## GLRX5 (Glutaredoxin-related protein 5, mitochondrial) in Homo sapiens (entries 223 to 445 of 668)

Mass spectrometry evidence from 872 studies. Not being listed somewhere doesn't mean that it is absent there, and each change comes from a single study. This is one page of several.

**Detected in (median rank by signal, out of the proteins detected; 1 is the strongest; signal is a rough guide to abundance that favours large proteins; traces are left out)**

• iPSC-derived astrocytes [no. 2400 of 6800 (3 studies, 920 to 4100)]
• bone marrow mesenchymal stromal cells [no. 2000 of 4800 (2 studies, 1800 to 2200)]
• OVSAHO cells [no. 2100 of 5000 (1 study)]
• telencephalic organoids [no. 2200 of 5900 (1 study)]
• high-grade glioma [no. 2000 of 4600 (1 study)]
• PEER cells [no. 1700 of 3400 (1 study)]
• colorectal adenoma [no. 2300 of 6300 (2 studies, 1700 to 2900)]
• neural stem cells [no. 2700 of 8400 (2 studies, 1900 to 3500)]
• LS174T cells [no. 2000 of 4700 (2 studies, 1700 to 2300)]
• KYSE-270 cells [no. 2700 of 8300 (1 study)]
• T-REx-293 cells [no. 2800 of 8900 (1 study)]
• SD-1 cells [no. 2200 of 5700 (1 study)]
• kidney [no. 1600 of 3100 (6 studies, 1000 to 3600)]
• SK-N-BE(2) cells (Homo sapiens with Human alphaherpesvirus 3) [no. 2200 of 5600 (1 study)]
• ALL-SIL cells [no. 1700 of 3300 (1 study)]
• HT-29 cells [no. 2700 of 8300 (4 studies, 2100 to 2900)]
• 22Rv1 cells [no. 2400 of 6300 (4 studies, 1300 to 4300)]
• DLD-1 cells [no. 2000 of 4600 (7 studies, 1400 to 4500)]
• OMM2.3 cells [no. 1700 of 3300 (1 study)]
• chronic lymphocytic leukemia cells [no. 1900 of 4000 (2 studies)]
• premotor cortex [no. 1800 of 3700 (1 study)]
• THP-1 macrophages [no. 2100 of 4900 (5 studies, 970 to 3400)]
• H4 cells [no. 2200 of 5100 (1 study)]
• temporal artery [no. 2000 of 4200 (1 study)]
• colorectal tumor [no. 2500 of 7000 (2 studies, 2200 to 2800)]
• SW48 cells [no. 1800 of 3400 (1 study)]
• peripheral blood leukemia cells [no. 2300 of 5600 (3 studies, 1900 to 2400)]
• parietal cortex [no. 1800 of 3700 (1 study)]
• NB1 cells [no. 2800 of 8300 (2 studies, 2300 to 3300)]
• LGG275 astrocytoma cells [no. 2200 of 5300 (1 study)]
• skull [no. 2200 of 5100 (1 study)]
• CD4+CCR6+ T cells [no. 2200 of 5000 (1 study)]
• HMy2.C1R cells [no. 2700 of 7700 (1 study)]
• Huh7 cells (Homo sapiens with Severe acute respiratory syndrome coronavirus 2) [no. 2400 of 5900 (2 studies, 1900 to 2800)]
• HT-1080 cells [no. 2800 of 8200 (3 studies, 1200 to 3100)]
• fibroblasts (Homo sapiens with human cytomegalovirus) [no. 2500 of 6600 (1 study)]
• HSB-2 cells [no. 1800 of 3300 (1 study)]
• cortical neurons [no. 1400 of 2200 (1 study)]
• 293T cells [no. 2700 of 7600 (1 study)]
• SK-N-SH cells (Homo sapiens with Severe acute respiratory syndrome coronavirus 2) [no. 2100 of 4600 (1 study)]
• SUP-T1 cells [no. 1700 of 3100 (1 study)]
• monocytes [no. 1800 of 3400 (2 studies, 1400 to 2200)]
• PSN1 cells [no. 3000 of 8900 (1 study)]
• OV81.2 cells [no. 2700 of 7200 (1 study)]
• UT-7 cells [no. 2400 of 5900 (1 study)]
• kidney cortex [no. 2100 of 4600 (2 studies, 1700 to 2600)]
• brain [no. 2200 of 4700 (3 studies, 1500 to 3100)]
• cerebellum [no. 1900 of 3600 (2 studies, 1800 to 2000)]
• pancreatic islets [no. 2300 of 5200 (2 studies, 1800 to 2800)]
• placental villi (Homo sapiens with Zika virus) [no. 1800 of 3200 (1 study)]
• acute myeloid leukemia cells [no. 2100 of 4300 (1 study)]
• OCI-AML5 cells [no. 2400 of 5900 (1 study)]
• HSMM-C3 cells [no. 2000 of 4100 (1 study)]
• glioblastoma cells [no. 2600 of 6800 (4 studies, 1300 to 3600)]
• skeletal muscle myotubes [no. 1900 of 3600 (1 study)]
• KG-1 cells [no. 2500 of 6000 (1 study)]
• A1847 cells [no. 2100 of 4400 (1 study)]
• HFFF-TERT fibroblasts (Homo sapiens with human cytomegalovirus) [no. 2700 of 7300 (1 study)]
• ES-2 cells [no. 2200 of 4800 (1 study)]
• iPSC-derived myoblasts [no. 2400 of 5700 (1 study)]
• Kasumi-1 cells [no. 2100 of 4500 (3 studies, 1000 to 2600)]
• COR-L24 cells [no. 3000 of 8500 (1 study)]
• pancreatic duct-like organoids [no. 2300 of 5200 (2 studies, 1800 to 2800)]
• C1R cells [no. 1500 of 2200 (1 study)]
• 293T cells (Homo sapiens with Severe acute respiratory syndrome coronavirus 2) [no. 2800 of 7600 (1 study)]
• Huh7 cells [no. 2800 of 7500 (8 studies, middle half 1900 to 2900)]
• monocyte-derived mature dendritic cells (Homo sapiens with Human alphaherpesvirus 2) [no. 2000 of 3900 (1 study)]
• adipocytes [no. 2000 of 3700 (2 studies, 1400 to 2500)]
• LOUCY cells [no. 2000 of 3600 (1 study)]
• LNCaP cells [no. 2300 of 4900 (6 studies, 860 to 3300)]
• ML-2 cells [no. 2500 of 5800 (1 study)]
• white matter [no. 2700 of 6900 (1 study)]
• MDA-MB-231 cells [no. 2200 of 4700 (23 studies, middle half 1900 to 3100)]
• skin tumor [no. 2600 of 6500 (1 study)]
• HCT116 cells [no. 2400 of 5500 (26 studies, middle half 2100 to 2800)]
• CD8+ CAR-T cells [no. 2600 of 6400 (1 study)]
• A549 cells (Homo sapiens with Influenza A virus) [no. 2700 of 7100 (4 studies, 2100 to 5200)]
• HEL92.1.7 cells [no. 2500 of 5800 (1 study)]
• GP2d cells [no. 2700 of 6700 (1 study)]
• SW480 cells [no. 2600 of 6500 (7 studies, 1000 to 3800)]
• alveolar type 2 epithelial cells [no. 1700 of 2600 (1 study)]
• SNU-C5 cells (Homo sapiens with Escherichia coli) [no. 3100 of 9100 (1 study)]
• DAOY cells [no. 2500 of 5900 (2 studies, 2500 to 2600)]
• RCC4 cells [no. 2600 of 6300 (1 study)]
• colon cancer cells [no. 2600 of 6100 (1 study)]
• temporal lobe [no. 2000 of 3800 (1 study)]
• granulosa cells [no. 2200 of 4600 (3 studies, 1200 to 3000)]
• MKL-1 cells (Homo sapiens with Merkel cell polyomavirus) [no. 2100 of 3900 (1 study)]
• JeKo-1 cells [no. 2500 of 5500 (1 study)]
• Caco-2 cells (Homo sapiens with Severe acute respiratory syndrome coronavirus 2) [no. 2400 of 5100 (4 studies, 1900 to 3300)]
• adrenal medulla [no. 1600 of 2400 (1 study)]
• SNU-C5 cells [no. 3000 of 8000 (1 study)]
• neutrophils [no. 2400 of 5000 (1 study)]
• frontal cortex [no. 2100 of 3900 (4 studies, 1600 to 4000)]
• U251 cells [no. 2200 of 4500 (2 studies, 1600 to 2900)]
• hippocampus [no. 2200 of 4100 (2 studies, 1700 to 2600)]
• AC16 cells (Homo sapiens with Severe acute respiratory syndrome coronavirus 2) [no. 2200 of 4400 (1 study)]
• PL45 cells [no. 1700 of 2500 (1 study)]
• myocardium [no. 1800 of 2800 (1 study)]
• LS180 cells [no. 3500 of 11000 (1 study)]
• ovarian clear cell carcinoma cells [no. 2600 of 6100 (1 study)]
• PL-21 cells [no. 2500 of 5700 (1 study)]
• dermal fibroblasts [no. 2700 of 6300 (2 studies, 2200 to 3100)]
• P12-ICHIKAWA cells [no. 1900 of 3300 (1 study)]
• HPB-ALL cells [no. 1900 of 3200 (1 study)]
• mesenchymal stem cells [no. 2900 of 7200 (2 studies, 2700 to 3000)]
• internal thoracic artery endothelial cells [no. 1900 of 3000 (1 study)]
• BLM cells [no. 3000 of 7700 (1 study)]
• mature monocyte-derived dendritic cells (Homo sapiens with human herpesvirus 2) [no. 2100 of 3800 (1 study)]
• TT cells [no. 3100 of 8100 (1 study)]
• Huh7 cells (Homo sapiens with SARS coronavirus) [no. 2700 of 6500 (1 study)]
• CD34+ bone marrow cells [no. 2200 of 4100 (1 study)]
• THP-1 cells (Homo sapiens with Mycobacterium marinum) [no. 1900 of 3100 (1 study)]
• U937 cells [no. 2500 of 5400 (6 studies, 2100 to 3000)]
• iPSC-derived midbrain progenitor cells [no. 2800 of 6700 (1 study)]
• esophagus [no. 2700 of 6000 (1 study)]
• THP-1 cells [no. 2500 of 5100 (9 studies, middle half 2100 to 3000)]
• HFF-1 cells (Homo sapiens with Human betaherpesvirus 5) [no. 2500 of 5100 (1 study)]
• monocyte-derived mature dendritic cells (Homo sapiens with Human alphaherpesvirus 1) [no. 2200 of 3900 (1 study)]
• frontal lobe [no. 1900 of 3000 (1 study)]
• MOLT-4 cells [no. 2600 of 5600 (2 studies, 2500 to 2700)]
• SK-MEL-239 cells [no. 2400 of 4700 (1 study)]
• SeAx cells [no. 2100 of 3500 (1 study)]
• MOLM-13 cells [no. 2700 of 5800 (3 studies, 350 to 2800)]
• Hs 578T cells [no. 2700 of 5800 (1 study)]
• AsPC-1 cells [no. 2900 of 6700 (1 study)]
• GSC456 glioblastoma stem cells [no. 3000 of 7000 (1 study)]
• MRC-5 cells [no. 2700 of 5900 (1 study)]
• SaOS-2 cells [no. 2600 of 5400 (2 studies, 1500 to 3700)]
• NCI-H1975 cells [no. 3200 of 7900 (1 study)]
• DKFZ-BT66 cells [no. 2700 of 5700 (1 study)]
• Capan-2 cells [no. 2100 of 3600 (2 studies, 1400 to 2800)]
• DKFZ-BT40 cells [no. 2700 of 5600 (1 study)]
• KGN cells [no. 2300 of 4100 (3 studies, 2000 to 2700)]
• exocrine pancreas [no. 2700 of 5800 (2 studies, 2400 to 3000)]
• RKO cells [no. 3100 of 7300 (3 studies, 2100 to 3300)]
• A549 cells [no. 3000 of 7100 (18 studies, middle half 2400 to 3700)]
• MOLT-16 cells [no. 2100 of 3400 (1 study)]
• HFF-1 cells [no. 3100 of 7200 (2 studies, 2800 to 3300)]
• astrocytes [no. 2300 of 4000 (3 studies, 1600 to 3100)]
• placental villi [no. 2100 of 3200 (1 study)]
• AML blasts [no. 2600 of 5000 (1 study)]
• iPS cells [no. 2100 of 3400 (5 studies, 1100 to 2700)]
• WM239A cells [no. 3100 of 7200 (1 study)]
• ovarian tumor [no. 3200 of 7300 (3 studies, 1700 to 4400)]
• temporal cortex [no. 2700 of 5300 (1 study)]
• SK-N-SH cells (Homo sapiens with Japanese encephalitis virus) [no. 2100 of 3200 (1 study)]
• colon mucosa [no. 2300 of 3700 (2 studies, 1800 to 2700)]
• SH-SY5Y cells [no. 3200 of 7500 (9 studies, middle half 2700 to 3400)]
• iPSC-derived dopaminergic neurons [no. 3500 of 8800 (1 study)]
• coronary artery smooth muscle cells [no. 2300 of 3800 (1 study)]
• mature monocyte-derived dendritic cells (Homo sapiens with human herpesvirus 1) [no. 2300 of 3800 (1 study)]
• cerebral cortex [no. 2800 of 5500 (2 studies, 1800 to 3700)]
• MRC-5 cells (Homo sapiens with Simian adenovirus Y25 with Severe acute respiratory syndrome coronavirus 2) [no. 2900 of 5900 (1 study)]
• GAMG cells [no. 3100 of 7000 (2 studies, 2900 to 3300)]
• vertebra bone marrow [no. 2700 of 5400 (1 study)]
• cancer cell lines [no. 3000 of 6600 (1 study)]
• umbilical vein endothelial cells [no. 2800 of 5600 (4 studies, 1300 to 3400)]
• SW1463 cells [no. 3500 of 8600 (1 study)]
• SK-N-SH cells [no. 2200 of 3300 (1 study)]
• aortic smooth muscle cells [no. 2700 of 5300 (1 study)]
• naive T cells [no. 2800 of 5400 (1 study)]
• gingival fibroblasts (Homo sapiens with Human alphaherpesvirus 1) [no. 2700 of 5200 (1 study)]
• Caco-2 cells [no. 2700 of 5200 (5 studies, 1200 to 3300)]
• MM6 cells [no. 2900 of 5900 (1 study)]
• MelJuSo cells [no. 3100 of 6700 (1 study)]
• rectal cancer [no. 2400 of 4000 (1 study)]
• BT-20 cells [no. 2900 of 6000 (2 studies, 1700 to 4200)]
• OCI-AML3 cells [no. 2500 of 4300 (3 studies, 2400 to 2900)]
• MO3.13 cells [no. 2100 of 3200 (1 study)]
• astrocytes (Homo sapiens with Severe acute respiratory syndrome coronavirus 2) [no. 2800 of 5600 (1 study)]
• trophoblast stem cells [no. 2800 of 5200 (2 studies, 1900 to 3600)]
• U2OS cells [no. 3100 of 6700 (11 studies, middle half 2400 to 3300)]
• ME-1 cells [no. 2900 of 5800 (1 study)]
• OECM-1 cells [no. 3100 of 6700 (1 study)]
• fibroblasts [no. 3200 of 6800 (3 studies, 2800 to 4500)]
• memory T cells [no. 2900 of 5500 (1 study)]
• SK-N-SH cells (Homo sapiens with West Nile virus) [no. 2200 of 3200 (1 study)]
• bronchial epithelial cells (Homo sapiens with Severe acute respiratory syndrome-related coronavirus) [no. 2800 of 5400 (1 study)]
• colon [no. 2600 of 4600 (4 studies, 2300 to 2900)]
• THP-1 cells (Homo sapiens with Semliki Forest virus) [no. 2700 of 4900 (1 study)]
• keratinocytes [no. 2500 of 4200 (2 studies, 2500 to 2600)]
• bone marrow stromal stem cells [no. 2400 of 3700 (1 study)]
• lung tumor [no. 2900 of 5700 (4 studies, 2300 to 3600)]
• KURAMOCHI cells [no. 2800 of 5100 (1 study)]
• craniopharyngioma [no. 2300 of 3600 (1 study)]
• MM.1S cells [no. 2900 of 5400 (7 studies, 1800 to 5200)]
• pancreas [no. 3100 of 6300 (2 studies, 2900 to 3300)]
• SW620 cells [no. 3000 of 5700 (2 studies, 1800 to 4100)]
• PNT1A cells [no. 2900 of 5300 (1 study)]
• ERα-CALUX cells [no. 2700 of 4700 (1 study)]
• LS1034 cells [no. 3500 of 7900 (1 study)]
• breast tumor [no. 3000 of 5700 (2 studies, 1500 to 4500)]
• 1BR3-hTERT cells [no. 3400 of 7400 (1 study)]
• HFFF-TERT fibroblasts [no. 3000 of 5700 (1 study)]
• EOL-1 cells [no. 3000 of 5900 (1 study)]
• iPSC-derived astrocytes (Homo sapiens with JC polyomavirus) [no. 3500 of 7600 (1 study)]
• prefrontal cortex [no. 3700 of 8500 (1 study)]
• NALM-6 cells [no. 3600 of 8100 (1 study)]
• lentoid bodies [no. 3700 of 8700 (1 study)]
• A673 cells [no. 3200 of 6300 (1 study)]
• BT40 cells [no. 2700 of 4600 (1 study)]
• activated CD4+ T cells [no. 2400 of 3400 (1 study)]
• A431/CCKBR cells [no. 2400 of 3500 (1 study)]
• HFFF-TERT fibroblasts (Homo sapiens with Human betaherpesvirus 5) [no. 3400 of 7000 (2 studies, 2500 to 4300)]
• KBM-7 cells [no. 3500 of 7500 (1 study)]
• HFFF-TERT fibroblasts (Homo sapiens with Vaccinia virus) [no. 3100 of 5800 (1 study)]
• LM3 cells [no. 3000 of 5300 (1 study)]
• melanoma [no. 3500 of 7300 (3 studies, 2600 to 4700)]
• induced regulatory T cells [no. 2400 of 3500 (1 study)]
• breast [no. 3300 of 6600 (2 studies, 2700 to 3900)]
• diffuse intrinsic pontine glioma cells [no. 2500 of 3800 (1 study)]
• tonsil [no. 2900 of 5000 (1 study)]
• Tig120 fibroblasts [no. 2400 of 3500 (1 study)]
• peripheral blood mononuclear cells [no. 3200 of 6100 (4 studies, 1700 to 4100)]
• SKOV3-IP1 cells [no. 3300 of 6300 (1 study)]
• astrocytes (Homo sapiens with Human immunodeficiency virus 1 with Severe acute respiratory syndrome coronavirus 2) [no. 3100 of 5600 (1 study)]
• HEL cells [no. 3100 of 5500 (1 study)]
• endothelial cells [no. 2700 of 4300 (1 study)]
• organotypic epidermis [no. 3400 of 6700 (1 study)]
• iPSC-derived neuronal cells [no. 3600 of 7600 (1 study)]
• Panc-1 cells [no. 3400 of 6600 (5 studies, 1900 to 3600)]
• BJ-5ta cells [no. 3300 of 6400 (1 study)]